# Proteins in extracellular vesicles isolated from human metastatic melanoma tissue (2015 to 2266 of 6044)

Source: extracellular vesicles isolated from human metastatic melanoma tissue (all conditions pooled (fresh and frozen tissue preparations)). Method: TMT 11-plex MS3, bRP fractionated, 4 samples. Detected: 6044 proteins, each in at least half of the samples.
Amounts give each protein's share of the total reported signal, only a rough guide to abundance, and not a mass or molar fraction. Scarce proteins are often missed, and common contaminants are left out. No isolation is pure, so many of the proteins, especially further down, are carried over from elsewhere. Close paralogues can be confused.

DNAJC5 (DnaJ homolog subfamily C member 5): 130 ppm; SPRY4 (Protein sprouty homolog 4): 130 ppm; CDK11B (Cyclin-dependent kinase 11B): 130 ppm; MTCH2 (Mitochondrial carrier homolog 2): 130 ppm; RNF170 (E3 ubiquitin-protein ligase RNF170): 130 ppm; SLC12A9 (Solute carrier family 12 member 9): 130 ppm; DBN1 (Drebrin): 130 ppm; ATP2A3 (Sarcoplasmic/endoplasmic reticulum calcium ATPase 3): 130 ppm.
ADGRE2 (Adhesion G protein-coupled receptor E2): 130 ppm; WDR74 (WD repeat-containing protein 74): 130 ppm; CCPG1 (Cell cycle progression protein 1): 130 ppm; VPS16 (Vacuolar protein sorting-associated protein 16 homolog): 130 ppm; PDK3 ([Pyruvate dehydrogenase (acetyl-transferring)] kinase isozyme 3, mitochondrial): 130 ppm; TIMP3 (Metalloproteinase inhibitor 3): 130 ppm; MRPL47 (Large ribosomal subunit protein uL29m): 130 ppm; ALOX5 (Polyunsaturated fatty acid 5-lipoxygenase): 130 ppm.
EML2 (Echinoderm microtubule-associated protein-like 2): 130 ppm; EXOC1 (Exocyst complex component 1): 130 ppm; PPP1R12A (Protein phosphatase 1 regulatory subunit 12A): 130 ppm; DAAM2 (Disheveled-associated activator of morphogenesis 2): 130 ppm; SRGAP2 (SLIT-ROBO Rho GTPase-activating protein 2): 130 ppm; CD53 (Leukocyte surface antigen CD53): 130 ppm; GTPBP6 (Putative GTP-binding protein 6): 130 ppm; KRR1 (KRR1 small subunit processome component homolog): 130 ppm.
HNRNPUL1 (Heterogeneous nuclear ribonucleoprotein U-like protein 1): 130 ppm; EMC4 (ER membrane protein complex subunit 4): 130 ppm; PCMT1 (Protein-L-isoaspartate(D-aspartate) O-methyltransferase): 130 ppm; MCEE (Methylmalonyl-CoA epimerase, mitochondrial): 130 ppm; SLC39A6 (Zinc transporter ZIP6): 130 ppm; PSMA7 (Proteasome subunit alpha type-7): 130 ppm; CC2D1B (Coiled-coil and C2 domain-containing protein 1B): 130 ppm; RRAGC (Ras-related GTP-binding protein C): 130 ppm.
CDC23 (Cell division cycle protein 23 homolog): 130 ppm; ABR (Active breakpoint cluster region-related protein): 130 ppm; UFL1 (E3 UFM1-protein ligase 1): 130 ppm; SLIRP (SRA stem-loop-interacting RNA-binding protein, mitochondrial): 130 ppm; IGKC (Immunoglobulin kappa constant): 130 ppm; ATAD1 (Outer mitochondrial transmembrane helix translocase): 130 ppm; TCOF1 (Treacle protein): 130 ppm; PFAS (Phosphoribosylformylglycinamidine synthase): 130 ppm.
ENTPD4 (Ectonucleoside triphosphate diphosphohydrolase 4): 130 ppm; SNTB2 (Beta-2-syntrophin): 130 ppm; MAT2A (S-adenosylmethionine synthase isoform type-2): 130 ppm; MRPS27 (Small ribosomal subunit protein mS27): 130 ppm; MAN1A1 (Mannosyl-oligosaccharide 1,2-alpha-mannosidase IA): 130 ppm; PIGB (GPI alpha-1,2-mannosyltransferase 3): 130 ppm; EPHA2 (Ephrin type-A receptor 2): 130 ppm; NHERF1 (Na(+)/H(+) exchange regulatory cofactor NHE-RF1): 130 ppm.
MYO6 (Unconventional myosin-VI): 130 ppm; APCS (Serum amyloid P-component): 130 ppm; GCLC (Glutamate--cysteine ligase catalytic subunit): 130 ppm; AKR1C1 (Aldo-keto reductase family 1 member C1): 130 ppm; TMEM106B (Transmembrane protein 106B): 130 ppm; INPPL1 (Phosphatidylinositol 3,4,5-trisphosphate 5-phosphatase 2): 130 ppm; EIF3M (Eukaryotic translation initiation factor 3 subunit M): 130 ppm; DHX57 (Putative ATP-dependent RNA helicase DHX57): 130 ppm.
VPS26A (Vacuolar protein sorting-associated protein 26A): 130 ppm; ABCF2 (ATP-binding cassette sub-family F member 2): 130 ppm; GNAI1 (Guanine nucleotide-binding protein G(i) subunit alpha-1): 130 ppm; COPS2 (COP9 signalosome complex subunit 2): 130 ppm; ACADS (Short-chain specific acyl-CoA dehydrogenase, mitochondrial): 130 ppm; SLC25A4 (ADP/ATP translocase 1): 130 ppm; DAAM1 (Disheveled-associated activator of morphogenesis 1): 130 ppm; THADA (tRNA (32-2'-O)-methyltransferase regulator THADA): 130 ppm.
STUB1 (E3 ubiquitin-protein ligase CHIP): 130 ppm; CHMP4A (Charged multivesicular body protein 4a): 130 ppm; SLC39A14 (Metal cation symporter ZIP14): 130 ppm; USP47 (Ubiquitin carboxyl-terminal hydrolase 47): 130 ppm; ERCC2 (General transcription and DNA repair factor IIH helicase subunit XPD): 130 ppm; DDX51 (ATP-dependent RNA helicase DDX51): 130 ppm; USP15 (Ubiquitin carboxyl-terminal hydrolase 15): 130 ppm; TMEM33 (Transmembrane protein 33): 130 ppm.
H3-4 (Histone H3.1t): 130 ppm; AGT (Angiotensinogen): 130 ppm; EMC6 (ER membrane protein complex subunit 6): 130 ppm; STAU2 (Double-stranded RNA-binding protein Staufen homolog 2): 130 ppm; NT5C2 (Cytosolic purine 5'-nucleotidase): 130 ppm; RAB34 (Ras-related protein Rab-34): 130 ppm; HINT1 (Adenosine 5'-monophosphoramidase HINT1): 130 ppm; MT-ATP6 (ATP synthase F(0) complex subunit a): 120 ppm.
NIBAN2 (Protein Niban 2): 120 ppm; TPCN1 (Two pore channel protein 1): 120 ppm; VPS51 (Vacuolar protein sorting-associated protein 51 homolog): 120 ppm; RPS28 (Small ribosomal subunit protein eS28): 120 ppm; FCHSD1 (F-BAR and double SH3 domains protein 1): 120 ppm; ATL1 (Atlastin-1): 120 ppm; COX7A2 (Cytochrome c oxidase subunit 7A2, mitochondrial): 120 ppm; RAB5A (Ras-related protein Rab-5A): 120 ppm.
NAGK (N-acetyl-D-glucosamine kinase): 120 ppm; IVD (Isovaleryl-CoA dehydrogenase, mitochondrial): 120 ppm; ATP6AP2 (Renin receptor): 120 ppm; DDR2 (Discoidin domain-containing receptor 2): 120 ppm; ODR4 (Protein odr-4 homolog): 120 ppm; SNX12 (Sorting nexin-12): 120 ppm; TLR3 (Toll-like receptor 3): 120 ppm; CMPK1 (UMP-CMP kinase): 120 ppm.
ZNF768 (Zinc finger protein 768): 120 ppm; POFUT2 (GDP-fucose protein O-fucosyltransferase 2): 120 ppm; HNRNPF (Heterogeneous nuclear ribonucleoprotein F): 120 ppm; YBX1 (Y-box-binding protein 1): 120 ppm; TMEM245 (Transmembrane protein 245): 120 ppm; SLC2A13 (Proton myo-inositol cotransporter): 120 ppm; HLA-C (HLA class I histocompatibility antigen, C alpha chain): 120 ppm; ZC3H7A (Zinc finger CCCH domain-containing protein 7A): 120 ppm.
GPX4 (Phospholipid hydroperoxide glutathione peroxidase GPX4): 120 ppm; RTCA (RNA 3'-terminal phosphate cyclase): 120 ppm; FAT1 (Protocadherin Fat 1): 120 ppm; CLEC11A (C-type lectin domain family 11 member A): 120 ppm; YME1L1 (ATP-dependent zinc metalloprotease YME1L1): 120 ppm; POLR1C (DNA-directed RNA polymerases I and III subunit RPAC1): 120 ppm; VPS39 (Vam6/Vps39-like protein): 120 ppm; NDUFB8 (NADH dehydrogenase [ubiquinone] 1 beta subcomplex subunit 8, mitochondrial): 120 ppm.
HELZ2 (3'-5' exoribonuclease HELZ2): 120 ppm; SWAP70 (Switch-associated protein 70): 120 ppm; MXRA5 (Matrix-remodeling-associated protein 5): 120 ppm; NDUFV2 (NADH dehydrogenase [ubiquinone] flavoprotein 2, mitochondrial): 120 ppm; GMDS (GDP-mannose 4,6 dehydratase): 120 ppm; CALD1 (Caldesmon): 120 ppm; COPS3 (COP9 signalosome complex subunit 3): 120 ppm; PIR (Pirin): 120 ppm.
NRP1 (Neuropilin-1): 120 ppm; SELENON (Selenoprotein N): 120 ppm; PSMD5 (26S proteasome non-ATPase regulatory subunit 5): 120 ppm; UBA2 (SUMO-activating enzyme subunit 2): 120 ppm; OXSR1 (Serine/threonine-protein kinase OSR1): 120 ppm; STK11IP (Serine/threonine-protein kinase 11-interacting protein): 120 ppm; TRNT1 (CCA tRNA nucleotidyltransferase 1, mitochondrial): 120 ppm; CD59 (CD59 glycoprotein): 120 ppm.
FUCA2 (Plasma alpha-L-fucosidase): 120 ppm; AKAP8L (A-kinase anchor protein 8-like): 120 ppm; MAN2B2 (Epididymis-specific alpha-mannosidase): 120 ppm; ABCA1 (Phospholipid-transporting ATPase ABCA1): 120 ppm; SUSD2 (Sushi domain-containing protein 2): 120 ppm; ERAP2 (Endoplasmic reticulum aminopeptidase 2): 120 ppm; EIF2AK3 (Eukaryotic translation initiation factor 2-alpha kinase 3): 120 ppm; POGLUT1 (Protein O-glucosyltransferase 1): 120 ppm.
CHP1 (Calcineurin B homologous protein 1): 120 ppm; CCDC93 (Coiled-coil domain-containing protein 93): 120 ppm; XPO4 (Exportin-4): 120 ppm; DCTN2 (Dynactin subunit 2): 120 ppm; ACOX3 (Peroxisomal acyl-coenzyme A oxidase 3): 120 ppm; DYNLL1 (Dynein light chain 1, cytoplasmic): 120 ppm; PLA2G15 (Lysosomal phospholipase A and acyltransferase): 120 ppm; CLPTM1L (Lipid scramblase CLPTM1L): 120 ppm.
PPIL1 (Peptidyl-prolyl cis-trans isomerase-like 1): 120 ppm; FAF2 (FAS-associated factor 2): 120 ppm; GPR89A (Golgi pH regulator A): 120 ppm; ATP6V0D2 (V-type proton ATPase subunit d 2): 120 ppm; TRAPPC13 (Trafficking protein particle complex subunit 13): 120 ppm; WDR3 (WD repeat-containing protein 3): 120 ppm; SPPL2A (Signal peptide peptidase-like 2A): 120 ppm; PPA1 (Inorganic pyrophosphatase): 120 ppm.
RAB29 (Ras-related protein Rab-7L1): 120 ppm; GTF3C4 (General transcription factor 3C polypeptide 4): 120 ppm; MICAL3 ([F-actin]-monooxygenase MICAL3): 120 ppm; NCF2 (Neutrophil cytosol factor 2): 120 ppm; MAPRE1 (Microtubule-associated protein RP/EB family member 1): 120 ppm; PCCA (Propionyl-CoA carboxylase alpha chain, mitochondrial): 120 ppm; SLC43A3 (Equilibrative nucleobase transporter 1): 120 ppm; NPTN (Neuroplastin): 120 ppm.
G3BP1 (Ras GTPase-activating protein-binding protein 1): 120 ppm; AIP (AH receptor-interacting protein): 120 ppm; DOCK9 (Dedicator of cytokinesis protein 9): 120 ppm; SLC18B1 (MFS-type transporter SLC18B1): 120 ppm; CRAT (Carnitine O-acetyltransferase): 120 ppm; TMED3 (Transmembrane emp24 domain-containing protein 3): 120 ppm; ARHGDIB (Rho GDP-dissociation inhibitor 2): 120 ppm; UTP25 (U3 small nucleolar RNA-associated protein 25 homolog): 120 ppm.
LYZ (Lysozyme C): 120 ppm; MRPL58 (Large ribosomal subunit protein mL62): 120 ppm; PRKCA (Protein kinase C alpha type): 120 ppm; AHSA1 (Activator of 90 kDa heat shock protein ATPase homolog 1): 120 ppm; SLC30A7 (Zinc transporter 7): 120 ppm; CD14 (Monocyte differentiation antigen CD14): 120 ppm; DCTN4 (Dynactin subunit 4): 120 ppm; PDPK1 (3-phosphoinositide-dependent protein kinase 1): 120 ppm.
HTATSF1 (17S U2 SnRNP complex component HTATSF1): 120 ppm; WDR91 (WD repeat-containing protein 91): 120 ppm; HLA-DQB1 (HLA class II histocompatibility antigen, DQ beta 1 chain): 120 ppm; ARMCX3 (Armadillo repeat-containing X-linked protein 3): 120 ppm; PPT2 (Lysosomal thioesterase PPT2): 120 ppm; DDX31 (ATP-dependent DNA helicase DDX31): 120 ppm; VPS52 (Vacuolar protein sorting-associated protein 52 homolog): 120 ppm; LDAH (Lipid droplet-associated hydrolase): 120 ppm.
FASTKD2 (FAST kinase domain-containing protein 2, mitochondrial): 120 ppm; HTATIP2 (Protein HTATIP2): 120 ppm; CPOX (Oxygen-dependent coproporphyrinogen-III oxidase, mitochondrial): 120 ppm; ISYNA1 (Inositol-3-phosphate synthase 1): 120 ppm; LMNB2 (Lamin-B2): 120 ppm; DENND2B (DENN domain-containing protein 2B): 120 ppm; PNO1 (RNA-binding protein PNO1): 120 ppm; SURF6 (Surfeit locus protein 6): 120 ppm.
COQ6 (Ubiquinone biosynthesis monooxygenase COQ6, mitochondrial): 120 ppm; RCN3 (Reticulocalbin-3): 120 ppm; CAB39 (Calcium-binding protein 39): 120 ppm; MRPS24 (Small ribosomal subunit protein uS3m): 120 ppm; TRIM26 (Tripartite motif-containing protein 26): 120 ppm; TIMMDC1 (Complex I assembly factor TIMMDC1, mitochondrial): 120 ppm; RP2 (Protein XRP2): 120 ppm; STRAP (Serine-threonine kinase receptor-associated protein): 120 ppm.
LUC7L2 (Putative RNA-binding protein Luc7-like 2): 120 ppm; MATN2 (Matrilin-2): 120 ppm; FHOD1 (FH1/FH2 domain-containing protein 1): 120 ppm; NDUFAF2 (NADH dehydrogenase [ubiquinone] 1 alpha subcomplex assembly factor 2): 120 ppm; MIPEP (Mitochondrial intermediate peptidase): 120 ppm; SCYL1 (N-terminal kinase-like protein): 120 ppm; VPS13B (Intermembrane lipid transfer protein VPS13B): 120 ppm; HACD3 (Very-long-chain (3R)-3-hydroxyacyl-CoA dehydratase 3): 120 ppm.
VTI1A (Vesicle transport through interaction with t-SNAREs homolog 1A): 120 ppm; ALG2 (Alpha-1,3/1,6-mannosyltransferase ALG2): 120 ppm; SBNO1 (Protein strawberry notch homolog 1): 120 ppm; GPRC5B (G-protein coupled receptor family C group 5 member B): 120 ppm; MLPH (Melanophilin): 120 ppm; TOR1B (Torsin-1B): 120 ppm; RAB31 (Ras-related protein Rab-31): 120 ppm; MYADM (Myeloid-associated differentiation marker): 110 ppm.
RHOG (Rho-related GTP-binding protein RhoG): 110 ppm; STK39 (STE20/SPS1-related proline-alanine-rich protein kinase): 110 ppm; TBC1D15 (TBC1 domain family member 15): 110 ppm; LRCH4 (Leucine-rich repeat and calponin homology domain-containing protein 4): 110 ppm; PIK3CB (Phosphatidylinositol 4,5-bisphosphate 3-kinase catalytic subunit beta isoform): 110 ppm; UQCRB (Cytochrome b-c1 complex subunit 7): 110 ppm; COPS5 (COP9 signalosome complex subunit 5): 110 ppm; SRD5A3 (Polyprenal reductase): 110 ppm.
FERMT2 (Fermitin family homolog 2): 110 ppm; VARS2 (Valine--tRNA ligase, mitochondrial): 110 ppm; PPP2R5D (Serine/threonine-protein phosphatase 2A 56 kDa regulatory subunit delta isoform): 110 ppm; MRPL1 (Large ribosomal subunit protein uL1m): 110 ppm; TMEM131 (Transmembrane protein 131): 110 ppm; IGHG3 (Immunoglobulin heavy constant gamma 3): 110 ppm; NAPRT (Nicotinate phosphoribosyltransferase): 110 ppm; PPCS (Phosphopantothenate--cysteine ligase): 110 ppm.
MRPS31 (Small ribosomal subunit protein mS31): 110 ppm; CEPT1 (Choline/ethanolaminephosphotransferase 1): 110 ppm; TMEM120A (Transmembrane protein 120A): 110 ppm; SOAT1 (Sterol O-acyltransferase 1): 110 ppm; EXOC6 (Exocyst complex component 6): 110 ppm; FNTA (Protein farnesyltransferase/geranylgeranyltransferase type-1 subunit alpha): 110 ppm; HSF1 (Heat shock factor protein 1): 110 ppm; RCC2 (Protein RCC2): 110 ppm.
CGREF1 (Cell growth regulator with EF hand domain protein 1): 110 ppm; SUGT1 (Protein SGT1 homolog): 110 ppm; RCE1 (CAAX prenyl protease 2): 110 ppm; NUP88 (Nuclear pore complex protein Nup88): 110 ppm; TBCD (Tubulin-specific chaperone D): 110 ppm; NHP2 (H/ACA ribonucleoprotein complex subunit 2): 110 ppm; LACTB (Serine beta-lactamase-like protein LACTB, mitochondrial): 110 ppm; C8B (Complement component C8 beta chain): 110 ppm.
DDX39B (Spliceosome RNA helicase DDX39B): 110 ppm; NDUFB4 (NADH dehydrogenase [ubiquinone] 1 beta subcomplex subunit 4): 110 ppm; TARDBP (TAR DNA-binding protein 43): 110 ppm; CYBA (Cytochrome b-245 light chain): 110 ppm.